Zea mays LOC100191824 Cupredoxin superfamily protein

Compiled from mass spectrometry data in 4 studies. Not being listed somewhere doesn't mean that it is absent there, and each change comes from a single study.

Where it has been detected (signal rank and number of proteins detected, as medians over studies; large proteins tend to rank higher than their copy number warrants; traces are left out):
- root: no. 770 of 2200 (3 studies, 120 to 1200)

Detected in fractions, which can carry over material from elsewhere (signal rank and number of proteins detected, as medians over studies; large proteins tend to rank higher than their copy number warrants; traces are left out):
- root apoplast, apoplastic fluid: no. 58 of 1200 (1 study)

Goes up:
- drought (40% field capacity) vs ambient moisture (80% field capacity), both with autoclaved inoculum, in roots of greenhouse-grown maize plants inoculated with Andropogon virginicus soil rhizobiota: 1.8x (n=3)
- live vs autoclaved Andropogon inoculum, both under ambient moisture, in roots of greenhouse-grown maize plants inoculated with Andropogon virginicus soil rhizobiota: 2.2x (n=3)